Mitochondrial fission process protein 1 (NCU06587) in Neurospora crassa

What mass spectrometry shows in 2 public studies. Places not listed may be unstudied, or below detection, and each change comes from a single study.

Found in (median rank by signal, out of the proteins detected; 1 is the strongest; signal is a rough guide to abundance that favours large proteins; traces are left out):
- conidia — rank 1200 of 3600 (1 study)
- mycelium — rank 1700 of 3600 (1 study)
- cultured cells — rank 1800 of 3600 (1 study)